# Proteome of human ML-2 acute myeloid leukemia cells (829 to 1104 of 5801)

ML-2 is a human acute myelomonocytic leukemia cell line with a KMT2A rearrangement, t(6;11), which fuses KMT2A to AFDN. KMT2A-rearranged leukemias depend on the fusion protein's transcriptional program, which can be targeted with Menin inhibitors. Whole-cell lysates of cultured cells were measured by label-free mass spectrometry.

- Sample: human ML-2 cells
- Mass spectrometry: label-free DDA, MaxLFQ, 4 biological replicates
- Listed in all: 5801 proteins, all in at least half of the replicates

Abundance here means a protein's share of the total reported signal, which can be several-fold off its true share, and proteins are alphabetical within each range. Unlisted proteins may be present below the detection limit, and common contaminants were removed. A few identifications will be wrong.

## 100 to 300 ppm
ATP-binding cassette sub-family F member 2 (ABCF2); 3-ketoacyl-CoA thiolase, mitochondrial (ACAA2); Complex I assembly factor ACAD9, mitochondrial (ACAD9); ADP-dependent glucokinase (ADPGK); AH receptor-interacting protein (AIP); GTP:AMP phosphotransferase AK3, mitochondrial (AK3); 4-trimethylaminobutyraldehyde dehydrogenase (ALDH9A1); Annexin A4 (ANXA4); AP-2 complex subunit alpha-1 (AP2A1); AP-3 complex subunit beta-1 (AP3B1); Acylamino-acid-releasing enzyme (APEH); Apolipoprotein E (APOE); Coatomer subunit delta (ARCN1); Brefeldin A-inhibited guanine nucleotide-exchange protein 1 (ARFGEF1); Rho GTPase-activating protein 4 (ARHGAP4); Rho guanine nucleotide exchange factor 6 (ARHGEF6); Argininosuccinate synthase (ASS1); ATPase family AAA domain-containing protein 2 (ATAD2); Endoplasmic reticulum transmembrane helix translocase (ATP13A1); ATP synthase F(1) complex subunit delta, mitochondrial (ATP5F1D).
Ataxin-2-like protein (ATXN2L); Large proline-rich protein BAG6 (BAG6); BRCA2 and CDKN1A-interacting protein (BCCIP); Bridging integrator 2 (BIN2); Flavin reductase (NADPH) (BLVRB); BolA-like protein 2 (BOLA2); Basigin (BSG); Transcription factor BTF3 homolog 4 (BTF3L4); eIF5-mimic protein 2 (BZW1); eIF5-mimic protein 1 (BZW2); Calumenin (CALU); Calpain small subunit 1 (CAPNS1); Caprin-1 (CAPRIN1); Carbonyl reductase [NADPH] 1 (CBR1); Cell division cycle 5-like protein (CDC5L); Cyclin-dependent kinase 6 (CDK6); CUGBP Elav-like family member 2 (CELF2); Centromere protein F (CENPF); Calcium homeostasis endoplasmic reticulum protein (CHERP); CIP29 protein (CIP29).
Citron Rho-interacting kinase (CIT); CLIP-associating protein 2 (CLASP2); Clathrin interactor 1 (CLINT1); Clustered mitochondria protein homolog (CLUH); Procollagen galactosyltransferase 1 (COLGALT1); COMM domain-containing protein 2 (COMMD2); Coronin-1B (CORO1B); Coronin-1C (CORO1C); Coronin-7 (CORO7); Carboxypeptidase D (CPD); Cleavage and polyadenylation specificity factor subunit 2 (CPSF2); Cleavage and polyadenylation specificity factor subunit 6 (CPSF6); Tyrosine-protein kinase CSK (CSK); Cystatin-B (CSTB); CTP synthase 1 (CTPS1); Cullin-4A (CUL4A); Cytoplasmic FMR1-interacting protein 1 (CYFIP1); Dynactin subunit 2 (DCTN2); Probable ATP-dependent RNA helicase DDX23 (DDX23); ATP-dependent RNA helicase DDX24 (DDX24).
ATP-dependent RNA helicase DDX39A (DDX39A); ATP-dependent RNA helicase DDX42 (DDX42); Probable ATP-dependent RNA helicase DDX6 (DDX6); H/ACA ribonucleoprotein complex subunit DKC1 (DKC1); Dihydrolipoyllysine-residue acetyltransferase component of pyruvate dehydrogenase complex, mitochondrial (DLAT); DnaJ homolog subfamily B member 1 (DNAJB1); DnaJ homolog subfamily B member 11 (DNAJB11); DnaJ homolog subfamily C member 7 (DNAJC7); Proteasome adapter and scaffold protein ECM29 (ECPAS); Enhancer of mRNA-decapping protein 4 (EDC4); Eukaryotic translation initiation factor 1 (EIF1); Eukaryotic translation initiation factor 3 subunit G (EIF3G); Eukaryotic translation initiation factor 3 subunit H (EIF3H); Eukaryotic translation initiation factor 3 subunit M (EIF3M); Eukaryotic translation initiation factor 4 gamma 2 (EIF4G2); Eukaryotic translation initiation factor 4H (EIF4H); Eukaryotic translation initiation factor 5 (EIF5); Eukaryotic translation initiation factor 6 (EIF6); Engulfment and cell motility protein 1 (ELMO1); Elongin-B (ELOB).
Epoxide hydrolase 1 (EPHX1); Erlin-1 (ERLIN1); ERO1-like protein alpha (ERO1A); Exosome complex component 10 (EXOSC10); Constitutive coactivator of PPAR-gamma-like protein 1 (FAM120A); Phenylalanine--tRNA ligase alpha subunit (FARSA); Ubiquitin-like FUBI-ribosomal protein eS30 fusion protein (FAU); Squalene synthase (FDFT1); Peptidyl-prolyl cis-trans isomerase FKBP3 (FKBP3); Far upstream element-binding protein 3 (FUBP3); RNA-binding protein FXR1 (FXR1); Galactokinase (GALK1); GTPase-activating protein and VPS9 domain-containing protein 1 (GAPVD1); Elongation factor G, mitochondrial (GFM1); Gamma-glutamyl hydrolase (GGH); Glutaredoxin-3 (GLRX3); Glia maturation factor gamma (GMFG); Glycerol-3-phosphate dehydrogenase, mitochondrial (GPD2); Glyoxylate reductase/hydroxypyruvate reductase (GRHPR); GTP-binding protein 4 (GTPBP4).
Histone H2A type 1 (H2AC11/H2AC14/H2AC12/…); Histone deacetylase 1 (HDAC1); Beta-hexosaminidase subunit beta (HEXB); Hexokinase-2 (HK2); Non-histone chromosomal protein HMG-17 (HMGN2); High mobility group nucleosome-binding domain-containing protein 3 (HMGN3); Hypoxanthine-guanine phosphoribosyltransferase (HPRT1); Estradiol 17-beta-dehydrogenase 11 (HSD17B11); Isopentenyl-diphosphate Delta-isomerase 1 (IDI1); Importin-9 (IPO9); Isovaleryl-CoA dehydrogenase, mitochondrial (IVD); Kinesin-like protein KIF11 (KIF11); Importin subunit alpha-5 (KPNA1); MAP kinase-activating death domain protein (MADD); Mesencephalic astrocyte-derived neurotrophic factor (MANF); Mitogen-activated protein kinase 1 (MAPK1); Muscleblind-like protein 1 (MBNL1); Midasin (MDN1); NAD-dependent malic enzyme, mitochondrial (ME2); Glutathione S-transferase 3, mitochondrial (MGST3).
Transport and Golgi organization protein 1 homolog (MIA3); Mannosyl-oligosaccharide glucosidase (MOGS); DNA mismatch repair protein Msh2 (MSH2); Cytochrome c oxidase subunit 2 (MT-CO2); Mitochondrial carrier homolog 2 (MTCH2); N-acetylneuraminate-9-phosphate synthase (NANS); Nucleosome assembly protein 1-like 4 (NAP1L4); Nicotinate phosphoribosyltransferase (NAPRT); RNA cytidine acetyltransferase (NAT10); Condensin complex subunit 2 (NCAPH); Nuclear cap-binding protein subunit 1 (NCBP1); NADH dehydrogenase [ubiquinone] iron-sulfur protein 3, mitochondrial (NDUFS3); Protein NipSnap homolog 3A (NIPSNAP3A); Omega-amidase NIT2 (NIT2); ADP-sugar pyrophosphatase (NUDT5); Nuclear pore complex protein Nup107 (NUP107); Nuclear pore complex protein Nup133 (NUP133); Nuclear pore complex protein Nup214 (NUP214); Nuclear transport factor 2 (NUTF2); 2-oxoglutarate and iron-dependent oxygenase domain-containing protein 2 (OGFOD2).
UDP-N-acetylglucosamine--peptide N-acetylglucosaminyltransferase 110 kDa subunit (OGT); Ubiquitin thioesterase OTUB1 (OTUB1); Protein kinase C and casein kinase substrate in neurons protein 2 (PACSIN2); Bifunctional 3'-phosphoadenosine 5'-phosphosulfate synthase 1 (PAPSS1); Gamma-parvin (PARVG); Phosphoenolpyruvate carboxykinase [GTP], mitochondrial (PCK2); Protein-L-isoaspartate(D-aspartate) O-methyltransferase (PCMT1); Pyruvate dehydrogenase E1 component subunit alpha, somatic form, mitochondrial (PDHA1); Pyruvate dehydrogenase E1 component subunit beta, mitochondrial (PDHB); Platelet endothelial cell adhesion molecule (PECAM1); Pescadillo homolog (PES1); 6-phosphogluconolactonase (PGLS); Phosphoglucomutase-1 (PGM1); Presequence protease, mitochondrial (PITRM1); Phospholipase A-2-activating protein (PLAA); Mitochondrial-processing peptidase subunit alpha (PMPCA); Mitochondrial-processing peptidase subunit beta (PMPCB); DNA-directed RNA polymerase II subunit RPB2 (POLR2B); Peptidyl-prolyl cis-trans isomerase F, mitochondrial (PPIF); Protein phosphatase 1 regulatory subunit 12A (PPP1R12A).
Serine/threonine-protein phosphatase 2A catalytic subunit alpha isoform (PPP2CA); Serine/threonine-protein phosphatase 6 regulatory subunit 1 (PPP6R1); cAMP-dependent protein kinase type I-alpha regulatory subunit (PRKAR1A); Protein kinase C delta type (PRKCD); Protein arginine N-methyltransferase 1 (PRMT1); Pre-mRNA-processing factor 40 homolog A (PRPF40A); Pre-mRNA-processing factor 6 (PRPF6); Proteasome subunit alpha type-3 (PSMA3); Proteasome subunit alpha type-7 (PSMA7); 26S proteasome regulatory subunit 6A (PSMC3); 26S proteasome regulatory subunit 10B (PSMC6); Protein-tyrosine kinase 2-beta (PTK2B); Tyrosine-protein phosphatase non-receptor type 11 (PTPN11); Poly(U)-binding-splicing factor PUF60 (PUF60); Pseudouridylate synthase 1 homolog (PUS1); Ras-related protein Rab-27A (RAB27A); Ras-related protein Rab-2A (RAB2A); Ras-related protein Rab-35 (RAB35); Ras-related protein Rab-5C (RAB5C); Ras-related C3 botulinum toxin substrate 1 (RAC1).
Ribonucleoprotein PTB-binding 1 (RAVER1); Telomere-associated protein RIF1 (RIF1); Ribonuclease H2 subunit A (RNASEH2A); Ribonuclease H2 subunit B (RNASEH2B); Replication protein A 70 kDa DNA-binding subunit (RPA1); Large ribosomal subunit protein eL33 (RPL35A); Large ribosomal subunit protein eL36 (RPL36); Small ribosomal subunit protein eS28 (RPS28); Small ribosomal subunit protein uS14 (RPS29); RRP12-like protein (RRP12); RNA transcription, translation and transport factor protein (RTRAF); Protein S100-A6 (S100A6); Sorting and assembly machinery component 50 homolog (SAMM50); Histone deacetylase complex subunit SAP18 (SAP18); Serine--tRNA ligase, cytoplasmic (SARS1); U4/U6.U5 tri-snRNP-associated protein 1 (SART1); Secretory carrier-associated membrane protein 2 (SCAMP2); Saccharopine dehydrogenase-like oxidoreductase (SCCPDH); Protein transport protein Sec16A (SEC16A); Vesicle-trafficking protein SEC22b (SEC22B).
Protein transport protein Sec23B (SEC23B); Protein transport protein Sec61 subunit alpha isoform 1 (SEC61A1); Translocation protein SEC63 homolog (SEC63); Septin-7 (SEPTIN7); Splicing factor 1 (SF1); Splicing factor 3B subunit 5 (SF3B5); Sideroflexin-1 (SFXN1); SH3 domain-containing kinase-binding protein 1 (SH3KBP1); Mitochondrial adenyl nucleotide antiporter SLC25A24 (SLC25A24); SRA stem-loop-interacting RNA-binding protein, mitochondrial (SLIRP); SAFB-like transcription modulator (SLTM); WD40 repeat-containing protein SMU1 (SMU1); U5 small nuclear ribonucleoprotein 40 kDa protein (SNRNP40); U1 small nuclear ribonucleoprotein A (SNRPA); U2 small nuclear ribonucleoprotein A' (SNRPA1); Small nuclear ribonucleoprotein Sm D1 (SNRPD1); Small nuclear ribonucleoprotein Sm D3 (SNRPD3); Small nuclear ribonucleoprotein G (SNRPG/SNRPGP15); Leukosialin (SPN); Sequestosome-1 (SQSTM1).
Helicase SRCAP (SRCAP); Signal recognition particle subunit SRP72 (SRP72); Signal recognition particle receptor subunit beta (SRPRB); Single-stranded DNA-binding protein, mitochondrial (SSBP1); Stromal interaction molecule 1 (STIM1); Stimulator of interferon genes protein (STING1); Stomatin (STOM); Stomatin-like protein 2, mitochondrial (STOML2); Dolichyl-diphosphooligosaccharide--protein glycosyltransferase subunit STT3A (STT3A); Syntaxin-binding protein 2 (STXBP2); Succinate--CoA ligase [GDP-forming] subunit beta, mitochondrial (SUCLG2); Small ubiquitin-related modifier 2 (SUMO2); SUN domain-containing protein 2 (SUN2); Transcription elongation factor SPT5 (SUPT5H); Transcription elongation factor SPT6 (SUPT6H); Tyrosine-protein kinase SYK (SYK); Symplekin (SYMPK); TATA-binding protein-associated factor 2N (TAF15); Tubulin-folding cofactor B (TBCB); FAST kinase domain-containing protein 4 (TBRG4).
Transcription elongation factor A protein 1 (TCEA1); Tudor domain-containing protein 7 (TDRD7); Transcription factor A, mitochondrial (TFAM); THO complex subunit 2 (THOC2); Thimet oligopeptidase (THOP1); Mitochondrial import inner membrane translocase subunit TIM44 (TIMM44); Voltage-gated monoatomic cation channel TMEM109 (TMEM109); Transmembrane protein 43 (TMEM43); Tropomodulin-3 (TMOD3); Transportin-3 (TNPO3); Mitochondrial import receptor subunit TOM40 homolog (TOMM40); Tripeptidyl-peptidase 1 (TPP1); Elongation factor Ts, mitochondrial (TSFM); Translocator protein (TSPO); Thioredoxin-like protein 1 (TXNL1); Ubiquitin-associated protein 2-like (UBAP2L); Ubiquitin-conjugating enzyme E2 D3 (UBE2D3/UBE2D2); NEDD8-conjugating enzyme Ubc12 (UBE2M); Ubiquitin-conjugating enzyme E2 variant 1 (UBE2V1); UTP--glucose-1-phosphate uridylyltransferase (UGP2).
Uridine 5'-monophosphate synthase (UMPS); Protein unc-13 homolog D (UNC13D); Protein unc-45 homolog A (UNC45A); Cytochrome b-c1 complex subunit 6, mitochondrial (UQCRH); Small subunit processome component 20 homolog (UTP20); Synaptic vesicle membrane protein VAT-1 homolog (VAT1); Synaptic vesicle membrane protein VAT-1 homolog-like (VAT1L); Proto-oncogene vav (VAV1); Vacuolar protein sorting-associated protein 29 (VPS29); Vacuolar protein sorting-associated protein 4B (VPS4B); Xaa-Pro aminopeptidase 1 (XPNPEP1); Exportin-5 (XPO5); Y-box-binding protein 3 (YBX3); Transcriptional repressor protein YY1 (YY1); BUB3-interacting and GLEBS motif-containing protein ZNF207 (ZNF207); Zyxin (ZYX).